SAC5 (Phosphoinositide phosphatase SAC5) in Arabidopsis thaliana

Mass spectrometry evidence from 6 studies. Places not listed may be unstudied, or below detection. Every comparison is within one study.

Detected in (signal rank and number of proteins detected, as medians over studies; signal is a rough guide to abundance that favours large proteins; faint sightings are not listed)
root  rank 2100 of 7100 (4 studies, 1600 to 3200)
shoot  rank 3600 of 6100 (2 studies, 3100 to 4100)

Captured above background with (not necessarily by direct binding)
PININ-TurboID vs TurboID-YFP control, in streptavidin pull-downs from 10-day-old Arabidopsis thaliana seedlings: 3.3x (n=3)
AHA-labelled click enrichment vs no-AHA control, in click-enriched newly synthesized proteins from Arabidopsis thaliana seedlings: quantified only in AHA unstressed (n=4)